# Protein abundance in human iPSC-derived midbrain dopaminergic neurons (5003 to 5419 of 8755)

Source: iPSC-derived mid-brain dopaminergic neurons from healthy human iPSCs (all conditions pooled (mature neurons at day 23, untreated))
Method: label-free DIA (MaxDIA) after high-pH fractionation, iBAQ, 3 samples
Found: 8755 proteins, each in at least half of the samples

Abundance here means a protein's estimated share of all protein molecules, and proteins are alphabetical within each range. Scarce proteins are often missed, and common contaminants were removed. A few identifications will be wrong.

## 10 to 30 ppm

| gene | protein id | protein |
| --- | --- | --- |
| AAGAB | Q6PD74 | Alpha- and gamma-adaptin-binding protein p34 |
| ABCC4 | O15439 | ATP-binding cassette sub-family C member 4 |
| ABHD13 | Q7L211 | Protein ABHD13 |
| ABHD14B | Q96IU4 | Putative protein-lysine deacylase ABHD14B |
| ABLIM2 | Q6H8Q1 | Actin-binding LIM protein 2 |
| ABT1 | Q9ULW3 | Activator of basal transcription 1 |
| ACHE | P22303 | Acetylcholinesterase |
| ACSL6 | Q9UKU0 | Long-chain-fatty-acid--CoA ligase 6 |
| ACY1 | Q03154 | Aminoacylase-1 |
| ADGRL3 | Q9HAR2 | Adhesion G protein-coupled receptor L3 |
| AFTPH | Q6ULP2 | Aftiphilin |
| ALG8 | Q9BVK2 | Dolichyl pyrophosphate Glc1Man9GlcNAc2 alpha-1,3-glucosyltransferase |
| ALKBH2 | Q6NS38 | DNA oxidative demethylase ALKBH2 |
| ALKBH7 | Q9BT30 | Alpha-ketoglutarate-dependent dioxygenase alkB homolog 7, mitochondrial |
| AMACR | Q9UHK6 | Alpha-methylacyl-CoA racemase |
| AMOTL1 | Q8IY63 | Angiomotin-like protein 1 |
| ANAPC2 | Q9UJX6 | Anaphase-promoting complex subunit 2 |
| ANK1 | P16157 | Ankyrin-1 |
| ANKS1B | Q7Z6G8 | Ankyrin repeat and sterile alpha motif domain-containing protein 1B |
| AP4M1 | O00189 | AP-4 complex subunit mu-1 |
| APC2 | O95996 | Adenomatous polyposis coli protein 2 |
| APIP | Q96GX9 | Methylthioribulose-1-phosphate dehydratase |
| ARFGEF3 | Q5TH69 | Brefeldin A-inhibited guanine nucleotide-exchange protein 3 |
| ARHGAP32 | A7KAX9 | Rho GTPase-activating protein 32 |
| ARHGEF10L | Q9HCE6 | Rho guanine nucleotide exchange factor 10-like protein |
| ARID4B | Q4LE39 | AT-rich interactive domain-containing protein 4B |
| ARRDC5 | A6NEK1 | Arrestin domain-containing protein 5 |
| ASDURF | L0R819 | ASNSD1 upstream open reading frame protein |
| ASIC1 | P78348 | Acid-sensing ion channel 1 |
| ASTN2 | O75129 | Astrotactin-2 |
| ATF6 | P18850 | Cyclic AMP-dependent transcription factor ATF-6 alpha |
| ATG2B | Q96BY7 | Autophagy-related protein 2 homolog B |
| ATL3 | Q6DD88 | Atlastin-3 |
| ATP7B | P35670 | Copper-transporting ATPase 2 |
| B4GALT7 | Q9UBV7 | Beta-1,4-galactosyltransferase 7 |
| BBS9 | Q3SYG4 | Protein PTHB1 |
| BCAM | P50895 | Basal cell adhesion molecule |
| BCAS3 | Q9H6U6 | BCAS3 microtubule associated cell migration factor |
| BCHE | P06276 | Cholinesterase |
| BHMT | Q93088 | Betaine--homocysteine S-methyltransferase 1 |
| BICD1 | Q96G01 | Protein bicaudal D homolog 1 |
| BMS1 | Q14692 | Ribosome biogenesis protein BMS1 homolog |
| BORCS6 | Q96GS4 | BLOC-1-related complex subunit 6 |
| BRAT1 | Q6PJG6 | Integrator complex assembly factor BRAT1 |
| BRD1 | O95696 | Bromodomain-containing protein 1 |
| BRD8 | Q9H0E9 | Bromodomain-containing protein 8 |
| C19orf47 | Q8N9M1 | Uncharacterized protein C19orf47 |
| CACNA1E | Q15878 | Voltage-dependent R-type calcium channel subunit alpha-1E |
| CCDC91 | Q7Z6B0 | Coiled-coil domain-containing protein 91 |
| CDC27 | P30260 | Cell division cycle protein 27 homolog |
| CDC40 | O60508 | Pre-mRNA-processing factor 17 |
| CDK13 | Q14004 | Cyclin-dependent kinase 13 |
| CDKAL1 | Q5VV42 | Threonylcarbamoyladenosine tRNA methylthiotransferase |
| CEP43 | O95684 | Centrosomal protein 43 |
| CERS1 | P27544 | Ceramide synthase 1 |
| CHD2 | O14647 | Chromodomain-helicase-DNA-binding protein 2 |
| CHD3 | Q12873 | Chromodomain-helicase-DNA-binding protein 3 |
| CHD8 | Q9HCK8 | Chromodomain-helicase-DNA-binding protein 8 |
| CHKB | Q9Y259 | Choline/ethanolamine kinase |
| CLCN5 | P51795 | H(+)/Cl(-) exchange transporter 5 |
| CLIP3 | Q96DZ5 | CAP-Gly domain-containing linker protein 3 |
| CLN8 | Q9UBY8 | Protein CLN8 |
| CMPK2 | Q5EBM0 | UMP-CMP kinase 2, mitochondrial |
| CNPY4 | Q8N129 | Protein canopy homolog 4 |
| CNTN5 | O94779 | Contactin-5 |
| COA6 | Q5JTJ3 | Cytochrome c oxidase assembly factor 6 homolog |
| COL18A1 | P39060 | Collagen alpha-1(XVIII) chain |
| COL2A1 | P02458 | Collagen alpha-1(II) chain |
| COL6A1 | P12109 | Collagen alpha-1(VI) chain |
| COLGALT2 | Q8IYK4 | Procollagen galactosyltransferase 2 |
| COMMD5 | Q9GZQ3 | COMM domain-containing protein 5 |
| CPEB4 | Q17RY0 | Cytoplasmic polyadenylation element-binding protein 4 |
| CPNE7 | Q9UBL6 | Copine-7 |
| CPOX | P36551 | Oxygen-dependent coproporphyrinogen-III oxidase, mitochondrial |
| CPS1 | P31327 | Carbamoyl-phosphate synthase [ammonia], mitochondrial |
| CPVL | Q9H3G5 | Probable serine carboxypeptidase CPVL |
| CRADD | P78560 | Death domain-containing protein CRADD |
| CSNK1G3 | Q9Y6M4 | Casein kinase I isoform gamma-3 |
| CSRP1 | P21291 | Cysteine and glycine-rich protein 1 |
| CTAGE8/CTAGE4/CTAGE9/… | P0CG41 | cTAGE family member 8 |
| CTCF | P49711 | Transcriptional repressor CTCF |
| CTDP1 | Q9Y5B0 | RNA polymerase II subunit A C-terminal domain phosphatase |
| CTTNBP2 | Q8WZ74 | Cortactin-binding protein 2 |
| CUL9 | Q8IWT3 | Cullin-9 |
| CXXC1 | Q9P0U4 | CXXC-type zinc finger protein 1 |
| CYB561 | P49447 | Transmembrane ascorbate-dependent reductase CYB561 |
| DAPK1 | P53355 | Death-associated protein kinase 1 |
| DDX49 | Q9Y6V7 | Probable ATP-dependent RNA helicase DDX49 |
| DDX59 | Q5T1V6 | Probable ATP-dependent RNA helicase DDX59 |
| DENND1A | Q8TEH3 | DENN domain-containing protein 1A |
| DGKI | O75912 | Diacylglycerol kinase iota |
| DIDO1 | Q9BTC0 | Death-inducer obliterator 1 |
| DIP2A | Q14689 | Disco-interacting protein 2 homolog A |
| DIRAS2 | Q96HU8 | GTP-binding protein Di-Ras2 |
| DNAJB2 | P25686 | DnaJ homolog subfamily B member 2 |
| DOCK1 | Q14185 | Dedicator of cytokinesis protein 1 |
| DPAGT1 | Q9H3H5 | UDP-N-acetylglucosamine--dolichyl-phosphate N-acetylglucosaminephosphotransferase |
| DPY19L1 | Q2PZI1 | Protein C-mannosyl-transferase DPY19L1 |
| DTX1 | Q86Y01 | E3 ubiquitin-protein ligase DTX1 |
| ECD | O95905 | Protein ecdysoneless homolog |
| EED | O75530 | Polycomb protein EED |
| EFL1 | Q7Z2Z2 | Elongation factor-like GTPase 1 |
| EIF2AK4 | Q9P2K8 | eIF-2-alpha kinase GCN2 |
| EIF4ENIF1 | Q9NRA8 | Eukaryotic translation initiation factor 4E transporter |
| ELAPOR1 | Q6UXG2 | Endosome/lysosome-associated apoptosis and autophagy regulator 1 |
| EMC7 | Q9NPA0 | Endoplasmic reticulum membrane protein complex subunit 7 |
| EMG1 | Q92979 | Ribosomal RNA small subunit methyltransferase NEP1 |
| ENDOG | Q14249 | Endonuclease G, mitochondrial |
| EPHB1 | P54762 | Ephrin type-B receptor 1 |
| EPHX2 | P34913 | Bifunctional epoxide hydrolase 2 |
| EXD2 | Q9NVH0 | Exonuclease 3'-5' domain-containing protein 2 |
| EXOC6 | Q8TAG9 | Exocyst complex component 6 |
| EXT2 | Q93063 | Exostosin-2 |
| EXTL3 | O43909 | Exostosin-like 3 |
| FAM117B | Q6P1L5 | Protein FAM117B |
| FAM118B | Q9BPY3 | Protein FAM118B |
| FAM131B | Q86XD5 | Protein FAM131B |
| FAM171B | Q6P995 | Protein FAM171B |
| FAM193B | Q96PV7 | Protein FAM193B |
| FAM241A | Q8N8J7 | Uncharacterized protein FAM241A |
| FARP2 | O94887 | FERM, ARHGEF and pleckstrin domain-containing protein 2 |
| FBXW8 | Q8N3Y1 | F-box/WD repeat-containing protein 8 |
| FCF1 | Q9Y324 | rRNA-processing protein FCF1 homolog |
| FCSK | Q8N0W3 | L-fucose kinase |
| FITM2 | Q8N6M3 | Acyl-coenzyme A diphosphatase FITM2 |
| FRMD5 | Q7Z6J6 | FERM domain-containing protein 5 |
| FRYL | O94915 | Protein furry homolog-like |
| GATAD2B | Q8WXI9 | Transcriptional repressor p66-beta |
| GFM2 | Q969S9 | Ribosome-releasing factor 2, mitochondrial |
| GGA2 | Q9UJY4 | ADP-ribosylation factor-binding protein GGA2 |
| GIT2 | Q14161 | ARF GTPase-activating protein GIT2 |
| GNB4 | Q9HAV0 | Guanine nucleotide-binding protein subunit beta-4 |
| GPLD1 | P80108 | Phosphatidylinositol-glycan-specific phospholipase D |
| GPN1 | Q9HCN4 | GPN-loop GTPase 1 |
| GPRASP2 | Q96D09 | G-protein coupled receptor-associated sorting protein 2 |
| GPRC5C | Q9NQ84 | G-protein coupled receptor family C group 5 member C |
| GRAMD1B | Q3KR37 | Protein Aster-B |
| GRAMD4 | Q6IC98 | GRAM domain-containing protein 4 |
| GRIA1 | P42261 | Glutamate receptor 1 |
| GRID1 | Q9ULK0 | Glutamate receptor ionotropic, delta-1 |
| GRN | P28799 | Progranulin |
| GRPEL2 | Q8TAA5 | GrpE protein homolog 2, mitochondrial |
| GUCY1B1 | Q02153 | Guanylate cyclase soluble subunit beta-1 |
| HCN4 | Q9Y3Q4 | Potassium/sodium hyperpolarization-activated cyclic nucleotide-gated channel 4 |
| HEXIM2 | Q96MH2 | Protein HEXIM2 |
| HIRA | P54198 | Protein HIRA |
| HOOK1 | Q9UJC3 | Protein Hook homolog 1 |
| HPDL | Q96IR7 | 4-hydroxyphenylpyruvate dioxygenase-like protein |
| HPF1 | Q9NWY4 | Histone PARylation factor 1 |
| HSPA2 | P54652 | Heat shock-related 70 kDa protein 2 |
| HTATSF1 | O43719 | 17S U2 SnRNP complex component HTATSF1 |
| HYI | Q5T013 | Putative hydroxypyruvate isomerase |
| IMP3 | Q9NV31 | U3 small nucleolar ribonucleoprotein protein IMP3 |
| IMPACT | Q9P2X3 | Protein IMPACT |
| INPP5K | Q9BT40 | Inositol polyphosphate 5-phosphatase K |
| INTS4 | Q96HW7 | Integrator complex subunit 4 |
| ITGB8 | P26012 | Integrin beta-8 |
| KCNAB2 | Q13303 | Voltage-gated potassium channel subunit beta-2 |
| KIAA0319L | Q8IZA0 | Dyslexia-associated protein KIAA0319-like protein |
| KIAA1549 | Q9HCM3 | UPF0606 protein KIAA1549 |
| KIAA1549L | Q6ZVL6 | UPF0606 protein KIAA1549L |
| KLHDC4 | Q8TBB5 | Kelch domain-containing protein 4 |
| KLHL14 | Q9P2G3 | Kelch-like protein 14 |
| KLHL36 | Q8N4N3 | Kelch-like protein 36 |
| KNOP1 | Q1ED39 | Lysine-rich nucleolar protein 1 |
| KRR1 | Q13601 | KRR1 small subunit processome component homolog |
| LARP6 | Q9BRS8 | La-related protein 6 |
| LETMD1 | Q6P1Q0 | LETM1 domain-containing protein 1 |
| LGALS8 | O00214 | Galectin-8 |
| LHPP | Q9H008 | Phospholysine phosphohistidine inorganic pyrophosphate phosphatase |
| LMBR1 | Q8WVP7 | Limb region 1 protein homolog |
| LMF2 | Q9BU23 | Lipase maturation factor 2 |
| LMTK2 | Q8IWU2 | Serine/threonine-protein kinase LMTK2 |
| LONP2 | Q86WA8 | Lon protease homolog 2, peroxisomal |
| LRFN1 | Q9P244 | Leucine-rich repeat and fibronectin type III domain-containing protein 1 |
| LRP11 | Q86VZ4 | Low-density lipoprotein receptor-related protein 11 |
| LSR | Q86X29 | Lipolysis-stimulated lipoprotein receptor |
| LYSMD2 | Q8IV50 | LysM and putative peptidoglycan-binding domain-containing protein 2 |
| MACROD2 | A1Z1Q3 | ADP-ribose glycohydrolase MACROD2 |
| MAEA | Q7L5Y9 | E3 ubiquitin-protein transferase MAEA |
| MAP3K10 | Q02779 | Mitogen-activated protein kinase kinase kinase 10 |
| MAP3K2 | Q9Y2U5 | Mitogen-activated protein kinase kinase kinase 2 |
| MAP3K4 | Q9Y6R4 | Mitogen-activated protein kinase kinase kinase 4 |
| MAPK7 | Q13164 | Mitogen-activated protein kinase 7 |
| MBLAC1 | A4D2B0 | Metallo-beta-lactamase domain-containing protein 1 |
| MBOAT2 | Q6ZWT7 | Membrane-bound glycerophospholipid O-acyltransferase 2 |
| MCEE | Q96PE7 | Methylmalonyl-CoA epimerase, mitochondrial |
| MED10 | Q9BTT4 | Mediator of RNA polymerase II transcription subunit 10 |
| MED15 | Q96RN5 | Mediator of RNA polymerase II transcription subunit 15 |
| MED23 | Q9ULK4 | Mediator of RNA polymerase II transcription subunit 23 |
| MED4 | Q9NPJ6 | Mediator of RNA polymerase II transcription subunit 4 |
| MEIS2 | O14770 | Homeobox protein Meis2 |
| METTL16 | Q86W50 | RNA N(6)-adenosine-methyltransferase METTL16 |
| MFAP1 | P55081 | Microfibrillar-associated protein 1 |
| MFN1 | Q8IWA4 | Mitofusin-1 |
| MINK1 | Q8N4C8 | Misshapen-like kinase 1 |
| MLF2 | Q15773 | Myeloid leukemia factor 2 |
| MMS19 | Q96T76 | MMS19 nucleotide excision repair protein homolog |
| MOV10 | Q9HCE1 | Helicase MOV-10 |
| MPP1 | Q00013 | 55 kDa erythrocyte membrane protein |
| MRM3 | Q9HC36 | rRNA methyltransferase 3, mitochondrial |
| MROH1 | Q8NDA8 | Maestro heat-like repeat-containing protein family member 1 |
| MRPL27 | Q9P0M9 | Large ribosomal subunit protein bL27m |
| MRPL46 | Q9H2W6 | Large ribosomal subunit protein mL46 |
| MRPL50 | Q8N5N7 | Large ribosomal subunit protein mL50 |
| MRPL51 | Q4U2R6 | Large ribosomal subunit protein mL51 |
| MRPS34 | P82930 | Small ribosomal subunit protein mS34 |
| MRS2 | Q9HD23 | Magnesium transporter MRS2 homolog, mitochondrial |
| MRTFB | Q9ULH7 | Myocardin-related transcription factor B |
| MTHFS | P49914 | 5-formyltetrahydrofolate cyclo-ligase |
| MTIF2 | P46199 | Translation initiation factor IF-2, mitochondrial |
| MTR | Q99707 | Methionine synthase |
| MTX3 | Q5HYI7 | Metaxin-3 |
| MUSK | O15146 | Muscle, skeletal receptor tyrosine-protein kinase |
| MVB12A | Q96EY5 | Multivesicular body subunit 12A |
| MYLK4 | A0A2R8Y4U5 | Myosin light chain kinase family member 4 |
| NAGPA | Q9UK23 | N-acetylglucosamine-1-phosphodiester alpha-N-acetylglucosaminidase |
| NAT2 | P11245 | Arylamine N-acetyltransferase 2 |
| NAV3 | Q8IVL0 | Neuron navigator 3 |
| NBN | O60934 | Nibrin |
| NBR1 | Q14596 | Next to BRCA1 gene 1 protein |
| NCAN | O14594 | Neurocan core protein |
| NCEH1 | Q6PIU2 | Neutral cholesterol ester hydrolase 1 |
| NDUFV3 | P56181 | NADH dehydrogenase [ubiquinone] flavoprotein 3, mitochondrial |
| NEK3 | P51956 | Serine/threonine-protein kinase Nek3 |
| NF2 | P35240 | Merlin |
| NFYB | P25208 | Nuclear transcription factor Y subunit beta |
| NISCH | Q9Y2I1 | Nischarin |
| NLGN2 | Q8NFZ4 | Neuroligin-2 |
| NMD3 | Q96D46 | 60S ribosomal export protein NMD3 |
| NOCT | Q9UK39 | Nocturnin |
| NOL7 | Q9UMY1 | U3 small nucleolar RNA-associated protein NOL7 |
| NRBP2 | Q9NSY0 | Nuclear receptor-binding protein 2 |
| NSUN5 | Q96P11 | 28S rRNA (cytosine-C(5))-methyltransferase |
| NTNG2 | Q96CW9 | Netrin-G2 |
| NUDT12 | Q9BQG2 | NAD-capped RNA hydrolase NUDT12 |
| ORC3 | Q9UBD5 | Origin recognition complex subunit 3 |
| OTULINL | Q9NUU6 | Inactive ubiquitin thioesterase OTULINL |
| P4HA2 | O15460 | Prolyl 4-hydroxylase subunit alpha-2 |
| PARN | A0A494C0K5 | Poly(A)-specific ribonuclease PARN |
| PAXBP1 | Q9Y5B6 | PAX3- and PAX7-binding protein 1 |
| PCDHGA10/PCDHGA6/PCDHGA12 | Q9Y5H3 | Protocadherin gamma-A10 |
| PCGF1 | Q9BSM1 | Polycomb group RING finger protein 1 |
| PCGF3 | Q3KNV8 | Polycomb group RING finger protein 3 |
| PCSK2 | P16519 | Neuroendocrine convertase 2 |
| PDE4B | Q07343 | 3',5'-cyclic-AMP phosphodiesterase 4B |
| PGPEP1 | Q9NXJ5 | Pyroglutamyl-peptidase 1 |
| PHC1 | P78364 | Polyhomeotic-like protein 1 |
| PHKB | Q93100 | Phosphorylase b kinase regulatory subunit beta |
| PIK3R2 | O00459 | Phosphatidylinositol 3-kinase regulatory subunit beta |
| PIP5K1A | Q99755 | Phosphatidylinositol 4-phosphate 5-kinase type-1 alpha |
| PITPNM2 | Q9BZ72 | Membrane-associated phosphatidylinositol transfer protein 2 |
| PITRM1 | Q5JRX3 | Presequence protease, mitochondrial |
| PLA2G4B | P0C869 | Cytosolic phospholipase A2 beta |
| PLCB4 | Q15147 | 1-phosphatidylinositol 4,5-bisphosphate phosphodiesterase beta-4 |
| PLOD3 | O60568 | Multifunctional procollagen lysine hydroxylase and glycosyltransferase LH3 |
| PLXNA2 | O75051 | Plexin-A2 |
| PMS1 | P54277 | PMS1 protein homolog 1 |
| POLR2I | P36954 | DNA-directed RNA polymerase II subunit RPB9 |
| POLR3E | Q9NVU0 | DNA-directed RNA polymerase III subunit RPC5 |
| POMP | Q9Y244 | Proteasome maturation protein |
| PPAN | Q9NQ55 | Suppressor of SWI4 1 homolog |
| PPP1R14B | Q96C90 | Protein phosphatase 1 regulatory subunit 14B |
| PPP1R3F | Q6ZSY5 | Protein phosphatase 1 regulatory subunit 3F |
| PRCC | Q92733 | Proline-rich protein PRCC |
| PRKAG2 | Q9UGJ0 | 5'-AMP-activated protein kinase subunit gamma-2 |
| PROS1 | P07225 | Vitamin K-dependent protein S |
| PRSS12 | P56730 | Neurotrypsin |
| PRSS23 | O95084 | Serine protease 23 |
| PTP4A2 | Q12974 | Protein tyrosine phosphatase type IVA 2 |
| PVR | P15151 | Poliovirus receptor |
| QNG1 | Q5T6V5 | Queuosine 5'-phosphate N-glycosylase/hydrolase |
| RAB32 | Q13637 | Ras-related protein Rab-32 |
| RAB3IP | Q96QF0 | Rab-3A-interacting protein |
| RAB9B | Q9NP90 | Ras-related protein Rab-9B |
| RAD21 | O60216 | Double-strand-break repair protein rad21 homolog |
| RASA3 | Q14644 | Ras GTPase-activating protein 3 |
| RAVER1 | Q8IY67 | Ribonucleoprotein PTB-binding 1 |
| RBBP6 | Q7Z6E9 | E3 ubiquitin-protein ligase RBBP6 |
| RBM27 | Q9P2N5 | RNA-binding protein 27 |
| RBMS1 | P29558 | RNA-binding motif, single-stranded-interacting protein 1 |
| RCN3 | Q96D15 | Reticulocalbin-3 |
| REEP2 | Q9BRK0 | Receptor expression-enhancing protein 2 |
| REXO4 | Q9GZR2 | RNA exonuclease 4 |
| RFC3 | P40938 | Replication factor C subunit 3 |
| RFT1 | Q96AA3 | Man(5)GlcNAc(2)-PP-dolichol translocation protein RFT1 |
| RFTN1 | Q14699 | Raftlin |
| RGP1 | Q92546 | RAB6A-GEF complex partner protein 2 |
| RHBDD1 | Q8TEB9 | Rhomboid-related protein 4 |
| RHPN2 | Q8IUC4 | Rhophilin-2 |
| RICTOR | Q6R327 | Rapamycin-insensitive companion of mTOR |
| RIGI | O95786 | Antiviral innate immune response receptor RIG-I |
| RINT1 | Q6NUQ1 | RAD50-interacting protein 1 |
| RIPK1 | Q13546 | Receptor-interacting serine/threonine-protein kinase 1 |
| RNASET2 | O00584 | Ribonuclease T2 |
| RNF13 | O43567 | E3 ubiquitin-protein ligase RNF13 |
| RNF146 | Q9NTX7 | E3 ubiquitin-protein ligase RNF146 |
| RNF220 | Q5VTB9 | E3 ubiquitin-protein ligase RNF220 |
| RNFT2 | Q96EX2 | E3 ubiquitin-protein ligase RNFT2 |
| ROCK1 | Q13464 | Rho-associated protein kinase 1 |
| RPF1 | Q9H9Y2 | Ribosome production factor 1 |
| RPP25 | Q9BUL9 | Ribonuclease P protein subunit p25 |
| RPP25L | Q8N5L8 | Ribonuclease P protein subunit p25-like protein |
| RRP9 | O43818 | U3 small nucleolar RNA-interacting protein 2 |
| RSPH9 | Q9H1X1 | Radial spoke head protein 9 homolog |
| RSRC1 | Q96IZ7 | Serine/Arginine-related protein 53 |
| RTN4RL2 | Q86UN3 | Reticulon-4 receptor-like 2 |
| SAC3D1 | A6NKF1 | SAC3 domain-containing protein 1 |
| SAMD1 | Q6SPF0 | Sterile alpha motif domain-containing protein 1 |
| SAMD14 | Q8IZD0 | Sterile alpha motif domain-containing protein 14 |
| SARDH | Q9UL12 | Sarcosine dehydrogenase, mitochondrial |
| SCO1 | O75880 | Protein SCO1 homolog, mitochondrial |
| SDCBP | O00560 | Syntenin-1 |
| SDK1 | Q7Z5N4 | Protein sidekick-1 |
| SEC14L1 | Q92503 | SEC14-like protein 1 |
| SEC22A | Q96IW7 | Vesicle-trafficking protein SEC22a |
| SELENOF | O60613 | Selenoprotein F |
| SEMA7A | O75326 | Semaphorin-7A |
| SETD1B | Q9UPS6 | Histone-lysine N-methyltransferase SETD1B |
| SETDB1 | Q15047 | Histone-lysine N-methyltransferase SETDB1 |
| SEZ6L | Q9BYH1 | Seizure 6-like protein |
| SEZ6L2 | Q6UXD5 | Seizure 6-like protein 2 |
| SGPP1 | Q9BX95 | Sphingosine-1-phosphate phosphatase 1 |
| SH2B2 | O14492 | SH2B adapter protein 2 |
| SH2D3C | Q8N5H7 | SH2 domain-containing protein 3C |
| SH3RF1 | Q7Z6J0 | E3 ubiquitin-protein ligase SH3RF1 |
| SHB | Q15464 | SH2 domain-containing adapter protein B |
| SHPK | Q9UHJ6 | Sedoheptulokinase |
| SHROOM2 | Q13796 | Protein Shroom2 |
| SIPA1L3 | O60292 | Signal-induced proliferation-associated 1-like protein 3 |
| SIRPA/SIRPB1 | P78324 | Tyrosine-protein phosphatase non-receptor type substrate 1 |
| SLAIN1 | Q8ND83 | SLAIN motif-containing protein 1 |
| SLC12A5 | Q9H2X9 | Solute carrier family 12 member 5 |
| SLC18A1 | P54219 | Chromaffin granule amine transporter |
| SLC1A6 | P48664 | Excitatory amino acid transporter 4 |
| SLC27A2 | O14975 | Long-chain fatty acid transport protein 2 |
| SLC5A7 | Q9GZV3 | High affinity choline transporter 1 |
| SLC7A1 | P30825 | High affinity cationic amino acid transporter 1 |
| SLMAP | Q14BN4 | Sarcolemmal membrane-associated protein |
| SLX9 | Q9NSI2 | Ribosome biogenesis protein SLX9 homolog |
| SMC5 | Q8IY18 | Structural maintenance of chromosomes protein 5 |
| SMNDC1 | O75940 | Survival of motor neuron-related-splicing factor 30 |
| SMUG1 | Q53HV7 | Single-strand selective monofunctional uracil DNA glycosylase |
| SNAP23 | O00161 | Synaptosomal-associated protein 23 |
| SNX19 | Q92543 | Sorting nexin-19 |
| SOX4 | Q06945 | Transcription factor SOX-4 |
| SPATA20 | Q8TB22 | Spermatogenesis-associated protein 20 |
| SPG11 | Q96JI7 | Spatacsin |
| SPG7 | Q9UQ90 | Mitochondrial inner membrane m-AAA protease component paraplegin |
| SRA1 | Q9HD15 | Steroid receptor RNA activator 1 |
| SRRM1 | Q8IYB3 | Serine/arginine repetitive matrix protein 1 |
| SSH2 | Q76I76 | Protein phosphatase Slingshot homolog 2 |
| STRA6 | Q9BX79 | Receptor for retinol uptake STRA6 |
| SUPT7L | O94864 | STAGA complex 65 subunit gamma |
| SUZ12 | Q15022 | Polycomb protein SUZ12 |
| TAF12 | Q16514 | Transcription initiation factor TFIID subunit 12 |
| TAF7 | Q15545 | Transcription initiation factor TFIID subunit 7 |
| TASOR | Q9UK61 | Protein TASOR |
| TAX1BP3 | O14907 | Tax1-binding protein 3 |
| TBC1D7 | Q9P0N9 | TBC1 domain family member 7 |
| TBCEL | Q5QJ74 | Tubulin-specific chaperone cofactor E-like protein |
| TCTN1 | Q2MV58 | Tectonic-1 |
| TDP1 | Q9NUW8 | Tyrosyl-DNA phosphodiesterase 1 |
| TDRKH | Q9Y2W6 | Tudor and KH domain-containing protein |
| TFE3 | P19532 | Transcription factor E3 |
| THNSL1 | Q8IYQ7 | Threonine synthase-like 1 |
| TINF2 | Q9BSI4 | TERF1-interacting nuclear factor 2 |
| TLCD3B | Q71RH2 | Ceramide synthase |
| TLCD4 | Q96MV1 | TLC domain-containing protein 4 |
| TLE5 | Q08117 | TLE family member 5 |
| TMEM131 | Q92545 | Transmembrane protein 131 |
| TMEM132E | Q6IEE7 | Transmembrane protein 132E |
| TMEM145 | Q8NBT3 | Transmembrane protein 145 |
| TMEM169 | Q96HH4 | Transmembrane protein 169 |
| TMEM41B | Q5BJD5 | Transmembrane protein 41B |
| TNPO2 | O14787 | Transportin-2 |
| TOP3B | O95985 | DNA topoisomerase 3-beta-1 |
| TPGS1 | Q6ZTW0 | Tubulin polyglutamylase complex subunit 1 |
| TRIM13 | O60858 | E3 ubiquitin-protein ligase TRIM13 |
| TRIM32 | Q13049 | E3 ubiquitin-protein ligase TRIM32 |
| TRIP11 | Q15643 | Thyroid receptor-interacting protein 11 |
| TSC1 | Q92574 | Hamartin |
| TST | Q16762 | Thiosulfate sulfurtransferase |
| TTC13 | Q8NBP0 | Tetratricopeptide repeat protein 13 |
| TTC38 | Q5R3I4 | Tetratricopeptide repeat protein 38 |
| TTC4 | O95801 | Tetratricopeptide repeat protein 4 |
| TTI1 | O43156 | TELO2-interacting protein 1 homolog |
| TUBA8 | Q9NY65 | Tubulin alpha-8 chain |
| TYMP | P19971 | Thymidine phosphorylase |
| UBE3C | Q15386 | Ubiquitin-protein ligase E3C |
| UBR3 | Q6ZT12 | E3 ubiquitin-protein ligase UBR3 |
| UCK1 | Q9HA47 | Uridine-cytidine kinase 1 |
| UEVLD | Q8IX04 | Ubiquitin-conjugating enzyme E2 variant 3 |
| ULK1 | O75385 | Serine/threonine-protein kinase ULK1 |
| UNC5C | O95185 | Netrin receptor UNC5C |
| UTP14A | Q9BVJ6 | U3 small nucleolar RNA-associated protein 14 homolog A |
| VMP1 | Q96GC9 | Vacuole membrane protein 1 |
| VPS13A | Q96RL7 | Intermembrane lipid transfer protein VPS13A |
| VPS37B | Q9H9H4 | Vacuolar protein sorting-associated protein 37B |
| VWA8 | A3KMH1 | von Willebrand factor A domain-containing protein 8 |
| WAPL | Q7Z5K2 | Wings apart-like protein homolog |
| WASHC3 | Q9Y3C0 | WASH complex subunit 3 |
| WDR24 | Q96S15 | GATOR2 complex protein WDR24 |
| WDR35 | Q9P2L0 | WD repeat-containing protein 35 |
| WIPF3 | A6NGB9 | WAS/WASL-interacting protein family member 3 |
| WRAP73 | Q9P2S5 | WD repeat-containing protein WRAP73 |
| YIPF1 | Q9Y548 | Protein YIPF1 |
| YJU2 | Q9BW85 | Splicing factor YJU2 |
| YPEL5 | P62699 | Protein yippee-like 5 |
| ZCCHC10 | Q8TBK6 | Zinc finger CCHC domain-containing protein 10 |
| ZDHHC13 | Q8IUH4 | Palmitoyltransferase ZDHHC13 |
| ZDHHC3 | Q9NYG2 | Palmitoyltransferase ZDHHC3 |
| ZFAND1 | Q8TCF1 | AN1-type zinc finger protein 1 |
| ZMYM3 | Q14202 | Zinc finger MYM-type protein 3 |
| ZNF185 | O15231 | Zinc finger protein 185 |
| ZNF260 | Q3ZCT1 | Zinc finger protein 260 |
| ZNF358 | Q9NW07 | Zinc finger protein 358 |